# Mus musculus Paired box protein Pax-3 (Pax3)

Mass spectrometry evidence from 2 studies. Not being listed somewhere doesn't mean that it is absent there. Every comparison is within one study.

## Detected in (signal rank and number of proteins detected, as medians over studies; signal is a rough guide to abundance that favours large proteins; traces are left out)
posterior presomitic mesoderm; rank 5100 of 7800 (1 study)
somites; rank 5100 of 7500 (1 study)

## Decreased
allograft tumors of mouse melanoma cells grown in C57BL/6 mice; Ndufs4 knockout vs non-targeting control: 1.4x (n=4)